## Sus scrofa CDHR5 (Cadherin related family member 5)

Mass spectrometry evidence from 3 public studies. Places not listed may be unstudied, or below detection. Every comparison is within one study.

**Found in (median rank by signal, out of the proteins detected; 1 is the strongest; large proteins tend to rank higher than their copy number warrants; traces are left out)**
ileal contents	no. 32 of 270 (1 study)
jejunum	no. 600 of 3500 (1 study)
ileum	no. 840 of 3300 (1 study)
distal colon	no. 1400 of 3200 (1 study)
stomach pylorus	no. 1400 of 3000 (1 study)
cecum	no. 1600 of 3500 (1 study)
duodenum	no. 1700 of 3500 (1 study)
kidney	no. 1700 of 3300 (1 study)